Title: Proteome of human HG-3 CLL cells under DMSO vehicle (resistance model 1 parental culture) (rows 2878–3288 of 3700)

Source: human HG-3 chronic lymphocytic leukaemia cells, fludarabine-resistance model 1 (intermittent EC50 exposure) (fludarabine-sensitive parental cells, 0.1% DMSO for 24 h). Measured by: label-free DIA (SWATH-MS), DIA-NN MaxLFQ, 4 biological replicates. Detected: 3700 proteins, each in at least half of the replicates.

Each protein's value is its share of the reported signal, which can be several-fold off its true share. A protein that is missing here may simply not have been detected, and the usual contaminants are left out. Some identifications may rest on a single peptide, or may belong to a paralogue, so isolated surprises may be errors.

gene	protein	share (ppm)	seen_in
AKAP13	A-kinase anchor protein 13	36	4/4
DPY30	Protein dpy-30 homolog	36	4/4
CRYL1	Lambda-crystallin homolog	36	4/4
CAMK4	Calcium/calmodulin-dependent protein kinase type IV	36	4/4
TAF15	TATA-binding protein-associated factor 2N	36	4/4
NHLRC2	NHL repeat-containing protein 2	36	4/4
STX18	Syntaxin-18	36	4/4
IQSEC1	IQ motif and SEC7 domain-containing protein 1	36	3/4
SLC1A5	Neutral amino acid transporter B(0)	36	4/4
ISCA2	Iron-sulfur cluster assembly 2 homolog, mitochondrial	36	3/4
TATDN1	Deoxyribonuclease TATDN1	35	4/4
GSK3B	Glycogen synthase kinase-3 beta	35	4/4
GPM6A	Neuronal membrane glycoprotein M6-a	35	4/4
OCIAD2	OCIA domain-containing protein 2	35	4/4
KCTD21	BTB/POZ domain-containing protein KCTD21	35	4/4
MRFAP1	MORF4 family-associated protein 1	35	4/4
ELOVL1	Very long chain fatty acid elongase 1	35	4/4
VHL	von Hippel-Lindau disease tumor suppressor	35	4/4
ARHGAP15	Rho GTPase-activating protein 15	35	4/4
MYO5A	Unconventional myosin-Va	35	4/4
DHX29	ATP-dependent RNA helicase DHX29	35	4/4
HTATIP2	Protein HTATIP2	35	4/4
USP8	Ubiquitin carboxyl-terminal hydrolase 8	35	4/4
AKR7A2	Aflatoxin B1 aldehyde reductase member 2	35	3/4
AAK1	AP2-associated protein kinase 1	35	4/4
MFN2	Mitofusin-2	35	4/4
PEX11B	Peroxisomal membrane protein 11B	35	4/4
TIMM29	Mitochondrial import inner membrane translocase subunit Tim29	35	4/4
ANAPC7	Anaphase-promoting complex subunit 7	35	4/4
CTR9	RNA polymerase-associated protein CTR9 homolog	35	4/4
SETX	Probable helicase senataxin	35	4/4
MRPL55	Large ribosomal subunit protein mL55	35	4/4
SYNE2	Nesprin-2	34	4/4
STAT2	Signal transducer and activator of transcription 2	34	3/4
FBXO7	F-box only protein 7	34	4/4
THOC7	THO complex subunit 7	34	3/4
NUDT1	Oxidized purine nucleoside triphosphate hydrolase	34	4/4
NOL8	Nucleolar protein 8	34	4/4
CARD16	Caspase recruitment domain-containing protein 16	34	4/4
NCDN	Neurochondrin	34	4/4
GOLIM4	Golgi integral membrane protein 4	34	4/4
YEATS4	YEATS domain-containing protein 4	34	4/4
ARMT1	Damage-control phosphatase ARMT1	34	4/4
TBC1D10A	TBC1 domain family member 10A	34	4/4
SNX8	Sorting nexin-8	34	4/4
MDC1	Mediator of DNA damage checkpoint protein 1	34	4/4
ERMP1	Endoplasmic reticulum metallopeptidase 1	34	4/4
LEMD2	LEM domain-containing protein 2	34	3/4
VRK2	Serine/threonine-protein kinase VRK2	34	4/4
NDUFAF2	NADH dehydrogenase [ubiquinone] 1 alpha subcomplex assembly factor 2	34	3/4
SENP1	Sentrin-specific protease 1	34	4/4
EXOC8	Exocyst complex component 8	34	4/4
PPP6R2	Serine/threonine-protein phosphatase 6 regulatory subunit 2	34	4/4
MIA3	Transport and Golgi organization protein 1 homolog	34	4/4
CRKL	Crk-like protein	34	2/4
TRIM33	E3 ubiquitin-protein ligase TRIM33	34	4/4
NACC1	Nucleus accumbens-associated protein 1	34	4/4
ZFPL1	Zinc finger protein-like 1	33	4/4
SCAF4	SR-related and CTD-associated factor 4	33	4/4
GLG1	Golgi apparatus protein 1	33	3/4
NUDT4	Diphosphoinositol polyphosphate phosphohydrolase 2	33	4/4
TBC1D13	TBC1 domain family member 13	33	4/4
FGR	Tyrosine-protein kinase Fgr	33	3/4
WAC	WW domain-containing adapter protein with coiled-coil	33	3/4
ENDOG	Endonuclease G, mitochondrial	33	4/4
CPNE8	Copine-8	33	3/4
STRIP1	Striatin-interacting protein 1	33	2/4
AKAP1	A-kinase anchor protein 1, mitochondrial	33	4/4
AGO2	Protein argonaute-2	33	4/4
TBCE	Tubulin-specific chaperone E	33	4/4
KPNA4	Importin subunit alpha-3	33	3/4
FNTA	Protein farnesyltransferase/geranylgeranyltransferase type-1 subunit alpha	33	4/4
VPS39	Vam6/Vps39-like protein	33	2/4
LACTB2	Endoribonuclease LACTB2	33	4/4
TSSC4	U5 small nuclear ribonucleoprotein TSSC4	33	4/4
PHRF1	PHD and RING finger domain-containing protein 1	33	4/4
PTGR3	Prostaglandin reductase 3	33	4/4
B4GALT1	Beta-1,4-galactosyltransferase 1	33	4/4
GCLC	Glutamate--cysteine ligase catalytic subunit	33	4/4
WDR43	WD repeat-containing protein 43	33	4/4
TMED8	Protein TMED8	33	4/4
PPP2R5C	Serine/threonine-protein phosphatase 2A 56 kDa regulatory subunit gamma isoform	33	4/4
NAA25	N-alpha-acetyltransferase 25, NatB auxiliary subunit	33	4/4
QTRT2	Queuine tRNA-ribosyltransferase accessory subunit 2	33	4/4
TRIM24	Transcription intermediary factor 1-alpha	33	4/4
SGPL1	Sphingosine-1-phosphate lyase 1	33	4/4
PPFIBP2	Liprin-beta-2	32	4/4
ZGPAT	Zinc finger CCCH-type with G patch domain-containing protein	32	4/4
SENP3	Sentrin-specific protease 3	32	3/4
EP400	E1A-binding protein p400	32	4/4
NBAS	NBAS subunit of NRZ tethering complex	32	4/4
OSBPL11	Oxysterol-binding protein-related protein 11	32	4/4
LRSAM1	E3 ubiquitin-protein ligase LRSAM1	32	4/4
IREB2	Iron-responsive element-binding protein 2	32	4/4
NMI	N-myc-interactor	32	4/4
RALA	Ras-related protein Ral-A	32	4/4
HEATR6	HEAT repeat-containing protein 6	32	2/4
BPNT2	Golgi-resident adenosine 3',5'-bisphosphate 3'-phosphatase	32	4/4
TFIP11	Tuftelin-interacting protein 11	32	4/4
PPM1F	Protein phosphatase 1F	32	4/4
DHPS	Deoxyhypusine synthase	32	4/4
RAB10	Ras-related protein Rab-10	32	4/4
ANKRD28	Serine/threonine-protein phosphatase 6 regulatory ankyrin repeat subunit A	32	4/4
AP5Z1	AP-5 complex subunit zeta-1	32	4/4
ADPGK	ADP-dependent glucokinase	32	3/4
EXOC1	Exocyst complex component 1	32	4/4
PANK2	Pantothenate kinase 2, mitochondrial	32	4/4
FCHO1	F-BAR domain only protein 1	32	4/4
TFEB	Transcription factor EB	32	4/4
DHX37	Probable ATP-dependent RNA helicase DHX37	32	4/4
EXOC3	Exocyst complex component 3	32	3/4
FHIT	Bis(5'-adenosyl)-triphosphatase	32	4/4
UBA7	Ubiquitin-like modifier-activating enzyme 7	32	4/4
BECN1	Beclin-1	32	4/4
THNSL1	Threonine synthase-like 1	31	2/4
ENGASE	Cytosolic endo-beta-N-acetylglucosaminidase	31	4/4
AIDA	Axin interactor, dorsalization-associated protein	31	4/4
PARP9	Protein mono-ADP-ribosyltransferase PARP9	31	4/4
PPP4R1	Serine/threonine-protein phosphatase 4 regulatory subunit 1	31	4/4
PPP3CC	Serine/threonine-protein phosphatase 2B catalytic subunit gamma isoform	31	4/4
HSD17B7	3-keto-steroid reductase/17-beta-hydroxysteroid dehydrogenase 7	31	4/4
MRPS18C	Small ribosomal subunit protein bS18m	31	4/4
HTRA2	Serine protease HTRA2, mitochondrial	31	4/4
PLOD3	Multifunctional procollagen lysine hydroxylase and glycosyltransferase LH3	31	4/4
PHF23	PHD finger protein 23	31	4/4
UNC13D	Protein unc-13 homolog D	31	4/4
COPS7B	COP9 signalosome complex subunit 7b	31	4/4
ELOC	Elongin-C	31	4/4
MAP2K3	Dual specificity mitogen-activated protein kinase kinase 3	31	3/4
USP11	Ubiquitin carboxyl-terminal hydrolase 11	31	4/4
HMOX1	Heme oxygenase 1	31	4/4
TRIP13	Pachytene checkpoint protein 2 homolog	31	4/4
CD99L2	CD99 antigen-like protein 2	31	4/4
TDP1	Tyrosyl-DNA phosphodiesterase 1	31	3/4
WDR6	tRNA (34-2'-O)-methyltransferase regulator WDR6	31	3/4
UBR1	E3 ubiquitin-protein ligase UBR1	31	4/4
PDHX	Pyruvate dehydrogenase protein X component, mitochondrial	31	4/4
SBF1	Myotubularin-related protein 5	31	4/4
UQCRQ	Cytochrome b-c1 complex subunit 8	31	4/4
BCR	Breakpoint cluster region protein	31	3/4
CEP170	Centrosomal protein of 170 kDa	31	3/4
STK38	Serine/threonine-protein kinase 38	31	4/4
EIF2B3	Translation initiation factor eIF2B subunit gamma	30	4/4
HIP1R	Huntingtin-interacting protein 1-related protein	30	3/4
CAMK1D	Calcium/calmodulin-dependent protein kinase type 1D	30	3/4
STK24	Serine/threonine-protein kinase 24	30	4/4
CLPTM1	Putative lipid scramblase CLPTM1	30	4/4
METTL14	N(6)-adenosine-methyltransferase non-catalytic subunit METTL14	30	4/4
WBP2	WW domain-binding protein 2	30	4/4
PNKP	Bifunctional polynucleotide phosphatase/kinase	30	4/4
SUGP2	SURP and G-patch domain-containing protein 2	30	4/4
EMC4	ER membrane protein complex subunit 4	30	4/4
SLC25A40	Mitochondrial glutathione transporter SLC25A40	30	4/4
PCYOX1	Prenylcysteine oxidase 1	30	4/4
COG6	Conserved oligomeric Golgi complex subunit 6	30	4/4
UBE3C	Ubiquitin-protein ligase E3C	30	4/4
MT-ND5	NADH-ubiquinone oxidoreductase chain 5	30	4/4
RANBP9	Ran-binding protein 9	30	4/4
SLC25A4	ADP/ATP translocase 1	30	3/4
BAK1	Bcl-2 homologous antagonist/killer	30	4/4
CKAP4	Cytoskeleton-associated protein 4	30	4/4
MTMR14	Phosphatidylinositol-3,5-bisphosphate 3-phosphatase MTMR14	30	4/4
FASTKD2	FAST kinase domain-containing protein 2, mitochondrial	30	3/4
EEF2K	Eukaryotic elongation factor 2 kinase	30	4/4
TCF25	Ribosome quality control complex subunit TCF25	30	4/4
CDC16	Cell division cycle protein 16 homolog	30	4/4
SURF6	Surfeit locus protein 6	30	4/4
TTC9	Tetratricopeptide repeat protein 9A	30	4/4
ERLIN1	Erlin-1	30	3/4
COQ6	Ubiquinone biosynthesis monooxygenase COQ6, mitochondrial	30	4/4
CASC3	Protein CASC3	30	4/4
INTS8	Integrator complex subunit 8	30	4/4
NDUFA12	NADH dehydrogenase [ubiquinone] 1 alpha subcomplex subunit 12	29	3/4
CPSF4	Cleavage and polyadenylation specificity factor subunit 4	29	4/4
SMARCD2	SWI/SNF-related matrix-associated actin-dependent regulator of chromatin subfamily D member 2	29	4/4
DUS2	tRNA-dihydrouridine(20) synthase [NAD(P)+]-like	29	4/4
SELENOF	Selenoprotein F	29	4/4
TRMT2A	tRNA (uracil-5-)-methyltransferase homolog A	29	4/4
MYEF2	Myelin expression factor 2	29	4/4
FRYL	Protein furry homolog-like	29	4/4
GRK6	G protein-coupled receptor kinase 6	29	4/4
SHOC2	Leucine-rich repeat protein SHOC-2	29	4/4
TPRKB	EKC/KEOPS complex subunit TPRKB	29	4/4
MED19	Mediator of RNA polymerase II transcription subunit 19	29	3/4
NCOR1	Nuclear receptor corepressor 1	29	4/4
PCCA	Propionyl-CoA carboxylase alpha chain, mitochondrial	29	4/4
MRPL24	Large ribosomal subunit protein uL24m	29	4/4
METAP2	Methionine aminopeptidase 2	29	4/4
CHTOP	Chromatin target of PRMT1 protein	29	4/4
PNPLA6	Patatin-like phospholipase domain-containing protein 6	29	4/4
EXOSC5	Exosome complex component RRP46	29	3/4
PAX5	Paired box protein Pax-5	29	4/4
EXOC4	Exocyst complex component 4	29	4/4
CFAP20	Cilia- and flagella-associated protein 20	29	3/4
TOR1AIP2	Torsin-1A-interacting protein 2	29	4/4
BORCS6	BLOC-1-related complex subunit 6	29	4/4
LSG1	Large subunit GTPase 1 homolog	29	4/4
STT3B	Dolichyl-diphosphooligosaccharide--protein glycosyltransferase subunit STT3B	29	4/4
GNPDA2	Glucosamine-6-phosphate deaminase 2	28	4/4
ZNF598	E3 ubiquitin-protein ligase ZNF598	28	4/4
ARHGAP4	Rho GTPase-activating protein 4	28	4/4
TUBB2A	Tubulin beta-2A chain	28	2/4
LYN	Tyrosine-protein kinase Lyn	28	3/4
TSC22D4	TSC22 domain family protein 4	28	4/4
RBM47	RNA-binding protein 47	28	4/4
MYO1F	Unconventional myosin-If	28	2/4
CDYL	Chromodomain Y-like protein	28	4/4
TST	Thiosulfate sulfurtransferase	28	4/4
CFDP1	Craniofacial development protein 1	28	4/4
NUP42	Nucleoporin NUP42	28	4/4
PIN1	Peptidyl-prolyl cis-trans isomerase NIMA-interacting 1	28	4/4
IFIH1	Interferon-induced helicase C domain-containing protein 1	28	4/4
NOC3L	Nucleolar complex protein 3 homolog	28	4/4
CHM	Rab proteins geranylgeranyltransferase component A 1	28	4/4
CLCN7	H(+)/Cl(-) exchange transporter 7	28	3/4
KRI1	Protein KRI1 homolog	28	3/4
DCTN6	Dynactin subunit 6	28	4/4
TRIP4	Activating signal cointegrator 1	28	4/4
HECTD3	E3 ubiquitin-protein ligase HECTD3	28	4/4
TRIM27	Zinc finger protein RFP	28	4/4
DNAJC10	DnaJ homolog subfamily C member 10	28	4/4
MSTO1	Protein misato homolog 1	28	4/4
SEMA4A	Semaphorin-4A	28	4/4
CBLB	E3 ubiquitin-protein ligase CBL-B	27	4/4
TARBP1	tRNA (guanosine(18)-2'-O)-methyltransferase TARBP1	27	4/4
PPIL2	RING-type E3 ubiquitin-protein ligase PPIL2	27	4/4
VTI1B	Vesicle transport through interaction with t-SNAREs homolog 1B	27	3/4
CDK11B	Cyclin-dependent kinase 11B	27	4/4
DPH5	Diphthine methyl ester synthase	27	4/4
NADK	NAD kinase	27	3/4
MED24	Mediator of RNA polymerase II transcription subunit 24	27	4/4
PALS2	Protein PALS2	27	4/4
ZNF622	Cytoplasmic 60S subunit biogenesis factor ZNF622	27	4/4
TRIM65	E3 ubiquitin-protein ligase TRIM65	27	3/4
PCCB	Propionyl-CoA carboxylase beta chain, mitochondrial	27	3/4
DMAC2L	ATP synthase subunit s, mitochondrial	27	4/4
MBNL1	Muscleblind-like protein 1	27	4/4
ADISSP	Adipose-secreted signaling protein	27	4/4
TIMM10B	Mitochondrial import inner membrane translocase subunit Tim10 B	27	4/4
ANAPC5	Anaphase-promoting complex subunit 5	27	4/4
VAV2	Guanine nucleotide exchange factor VAV2	27	4/4
VCPIP1	Deubiquitinating protein VCPIP1	27	4/4
UFM1	Ubiquitin-fold modifier 1	26	2/4
DNLZ	DNL-type zinc finger protein	26	3/4
VIRMA	Protein virilizer homolog	26	4/4
KLC4	Kinesin light chain 4	26	4/4
MAVS	Mitochondrial antiviral-signaling protein	26	3/4
KIF22	Kinesin-like protein KIF22	26	2/4
TOR1A	Torsin-1A	26	3/4
PYCARD	Apoptosis-associated speck-like protein containing a CARD	26	3/4
NT5C3B	7-methylguanosine phosphate-specific 5'-nucleotidase	26	4/4
EIPR1	EARP and GARP complex-interacting protein 1	26	4/4
RAB38	Ras-related protein Rab-38	26	4/4
MED20	Mediator of RNA polymerase II transcription subunit 20	26	4/4
VPS26B	Vacuolar protein sorting-associated protein 26B	26	4/4
MAP3K5	Mitogen-activated protein kinase kinase kinase 5	26	4/4
SYNRG	Synergin gamma	26	4/4
NFKBIE	NF-kappa-B inhibitor epsilon	26	4/4
RMDN3	Regulator of microtubule dynamics protein 3	26	4/4
UBXN6	UBX domain-containing protein 6	26	4/4
ATP6V0A2	V-type proton ATPase 116 kDa subunit a 2	26	4/4
CCDC93	Coiled-coil domain-containing protein 93	26	3/4
MARK2	Serine/threonine-protein kinase MARK2	26	4/4
ALAD	Delta-aminolevulinic acid dehydratase	26	4/4
SFSWAP	Splicing factor, suppressor of white-apricot homolog	26	4/4
ZZEF1	Zinc finger ZZ-type and EF-hand domain-containing protein 1	26	3/4
MED30	Mediator of RNA polymerase II transcription subunit 30	26	4/4
RELA	Transcription factor p65	26	3/4
OTULIN	Ubiquitin thioesterase otulin	26	4/4
FAM111B	Serine protease FAM111B	26	3/4
GRIPAP1	GRIP1-associated protein 1	26	3/4
MAP1S	Microtubule-associated protein 1S	25	4/4
USP13	Ubiquitin carboxyl-terminal hydrolase 13	25	3/4
IRF8	Interferon regulatory factor 8	25	3/4
DDX59	Probable ATP-dependent RNA helicase DDX59	25	4/4
IKBKB	Inhibitor of nuclear factor kappa-B kinase subunit beta	25	4/4
AKT1	RAC-alpha serine/threonine-protein kinase	25	3/4
SCFD2	Sec1 family domain-containing protein 2	25	4/4
RSF1	Remodeling and spacing factor 1	25	4/4
POLR3B	DNA-directed RNA polymerase III subunit RPC2	25	4/4
DPYD	Dihydropyrimidine dehydrogenase [NADP(+)]	25	2/4
WDR54	WD repeat-containing protein 54	25	4/4
PPP1R10	Serine/threonine-protein phosphatase 1 regulatory subunit 10	25	4/4
TMEM70	Transmembrane protein 70, mitochondrial	25	4/4
HEATR3	HEAT repeat-containing protein 3	25	4/4
TRAPPC2L	Trafficking protein particle complex subunit 2-like protein	25	2/4
DENND4A	C-myc promoter-binding protein	25	4/4
CTNNA1	Catenin alpha-1	25	4/4
TSEN34	tRNA-splicing endonuclease subunit Sen34	25	3/4
GLA	Alpha-galactosidase A	25	4/4
ORC4	Origin recognition complex subunit 4	25	4/4
MTFP1	Mitochondrial fission process protein 1	25	2/4
CD300A	CMRF35-like molecule 8	25	3/4
MFN1	Mitofusin-1	24	4/4
CDK5	Cyclin-dependent kinase 5	24	4/4
ARRB2	Beta-arrestin-2	24	4/4
CDC27	Cell division cycle protein 27 homolog	24	3/4
NOP16	Nucleolar protein 16	24	3/4
ARAF	Serine/threonine-protein kinase A-Raf	24	4/4
PHACTR4	Phosphatase and actin regulator 4	24	4/4
PARP16	Protein mono-ADP-ribosyltransferase PARP16	24	4/4
NDUFS7	NADH dehydrogenase [ubiquinone] iron-sulfur protein 7, mitochondrial	24	4/4
MPZL1	Myelin protein zero-like protein 1	24	3/4
GPAA1	GPI-anchor transamidase component GPAA1	24	4/4
MAD2L1BP	MAD2L1-binding protein	24	4/4
RNF214	RING finger protein 214	24	4/4
OGFOD1	Prolyl 3-hydroxylase OGFOD1	24	4/4
USF2	Upstream stimulatory factor 2	24	3/4
TBCC	Tubulin-specific chaperone C	24	3/4
NELFB	Negative elongation factor B	24	4/4
FBXO4	F-box only protein 4	24	4/4
NDUFAF4	NADH dehydrogenase [ubiquinone] 1 alpha subcomplex assembly factor 4	24	4/4
GABARAPL2	Gamma-aminobutyric acid receptor-associated protein-like 2	24	3/4
WDR26	WD repeat-containing protein 26	24	4/4
TLK1	Serine/threonine-protein kinase tousled-like 1	24	3/4
RBPJ	Recombining binding protein suppressor of hairless	23	4/4
DLGAP4	Disks large-associated protein 4	23	3/4
AVEN	Cell death regulator Aven	23	4/4
GHDC	GH3 domain-containing protein	23	4/4
ACOX1	Peroxisomal acyl-coenzyme A oxidase 1	23	4/4
CASP4	Caspase-4	23	4/4
DGKA	Diacylglycerol kinase alpha	23	4/4
QRICH1	Transcriptional regulator QRICH1	23	4/4
FHIP2A	FHF complex subunit HOOK interacting protein 2A	23	4/4
SMC6	Structural maintenance of chromosomes protein 6	23	4/4
AHCTF1	Protein ELYS	23	4/4
SPIN1	Spindlin-1	23	4/4
ACP2	Lysosomal acid phosphatase	23	4/4
SETD3	Actin-histidine N-methyltransferase	23	4/4
DDX28	Probable ATP-dependent RNA helicase DDX28	23	4/4
GGA1	ADP-ribosylation factor-binding protein GGA1	23	4/4
KIF13B	Kinesin-like protein KIF13B	23	4/4
USP4	Ubiquitin carboxyl-terminal hydrolase 4	23	4/4
CBX1	Chromobox protein homolog 1	23	2/4
GPR183	G-protein coupled receptor 183	23	4/4
DHX36	ATP-dependent DNA/RNA helicase DHX36	23	2/4
COMMD10	COMM domain-containing protein 10	23	3/4
RELB	Transcription factor RelB	23	4/4
INTS13	Integrator complex subunit 13	23	4/4
ATP8A1	Phospholipid-transporting ATPase IA	23	4/4
MAPK8	Mitogen-activated protein kinase 8	23	4/4
MEF2D	Myocyte-specific enhancer factor 2D	22	4/4
CLTB	Clathrin light chain B	22	3/4
ATPAF1	ATP synthase mitochondrial F1 complex assembly factor 1	22	4/4
RIC1	Guanine nucleotide exchange factor subunit RIC1	22	4/4
OVCA2	Esterase OVCA2	22	3/4
SNAPIN	SNARE-associated protein Snapin	22	4/4
VPS35L	VPS35 endosomal protein-sorting factor-like	22	4/4
TGS1	Trimethylguanosine synthase	22	3/4
CCNT1	Cyclin-T1	22	4/4
MINK1	Misshapen-like kinase 1	22	3/4
TLE5	TLE family member 5	22	4/4
DUS3L	tRNA-dihydrouridine(47) synthase [NAD(P)(+)]-like	22	4/4
VPS28	Vacuolar protein sorting-associated protein 28 homolog	22	3/4
CNP	2',3'-cyclic-nucleotide 3'-phosphodiesterase	22	4/4
TLE3	Transducin-like enhancer protein 3	22	4/4
RINT1	RAD50-interacting protein 1	22	4/4
PTRHD1	Putative peptidyl-tRNA hydrolase PTRHD1	22	4/4
RRP7A	Ribosomal RNA-processing protein 7 homolog A	22	4/4
UTP25	U3 small nucleolar RNA-associated protein 25 homolog	22	3/4
DENND1A	DENN domain-containing protein 1A	22	4/4
TRAF3IP3	TRAF3-interacting JNK-activating modulator	22	4/4
ELP2	Elongator complex protein 2	22	4/4
CWC15	Spliceosome-associated protein CWC15 homolog	21	4/4
RPS6KA4	Ribosomal protein S6 kinase alpha-4	21	4/4
HACL1	2-hydroxyacyl-CoA lyase 1	21	4/4
CBR4	3-oxoacyl-[acyl-carrier-protein] reductase	21	4/4
SELENOH	Selenoprotein H	21	4/4
ITGA4	Integrin alpha-4	21	4/4
ABHD11	sn-1-specific diacylglycerol lipase ABHD11	21	4/4
CLTA	Clathrin light chain A	21	2/4
TMF1	TATA element modulatory factor	21	3/4
THOC5	THO complex subunit 5	21	4/4
RBM7	RNA-binding protein 7	21	3/4
TIMM10	Mitochondrial import inner membrane translocase subunit Tim10	21	4/4
OAS3	2'-5'-oligoadenylate synthase 3	21	4/4
MIPEP	Mitochondrial intermediate peptidase	21	3/4
HEXIM1	Protein HEXIM1	21	4/4
STAM	Signal transducing adapter molecule 1	21	4/4
SLC23A2	Solute carrier family 23 member 2	21	4/4
PRMT3	Protein arginine N-methyltransferase 3	21	4/4
CYB5R1	NADH-cytochrome b5 reductase 1	21	3/4
MAPKAPK2	MAP kinase-activated protein kinase 2	21	3/4
C19orf12	Protein C19orf12	21	4/4
NDC1	Nucleoporin NDC1	21	4/4
HDAC3	Histone deacetylase 3	21	4/4
RAD54L2	Helicase ARIP4	21	3/4
ATP6AP2	Renin receptor	21	4/4
RDH14	Retinol dehydrogenase 14	21	3/4
CDK4	Cyclin-dependent kinase 4	21	3/4
MAPK14	Mitogen-activated protein kinase 14	21	4/4
PI4KB	Phosphatidylinositol 4-kinase beta	21	4/4
STAU2	Double-stranded RNA-binding protein Staufen homolog 2	21	4/4
ELF2	ETS-related transcription factor Elf-2	21	4/4
RARS2	Probable arginine--tRNA ligase, mitochondrial	21	4/4
ATXN3	Ataxin-3	21	4/4
ITPR2	Inositol 1,4,5-trisphosphate-gated calcium channel ITPR2	21	4/4
HECTD1	E3 ubiquitin-protein ligase HECTD1	20	4/4
H6PD	GDH/6PGL endoplasmic bifunctional protein	20	3/4
PREX1	Phosphatidylinositol 3,4,5-trisphosphate-dependent Rac exchanger 1 protein	20	4/4
INPP1	Inositol polyphosphate 1-phosphatase	20	3/4
KAT7	Histone acetyltransferase KAT7	20	3/4
ITCH	E3 ubiquitin-protein ligase Itchy homolog	20	4/4
GFM2	Ribosome-releasing factor 2, mitochondrial	20	4/4
WIZ	Protein Wiz	20	4/4
SMC5	Structural maintenance of chromosomes protein 5	20	3/4
RRP1B	Ribosomal RNA processing protein 1 homolog B	20	4/4
NT5C	5'(3')-deoxyribonucleotidase, cytosolic type	20	3/4
ATP6V1F	V-type proton ATPase subunit F	20	2/4
FNBP4	Formin-binding protein 4	20	4/4
LYRM4	LYR motif-containing protein 4	20	2/4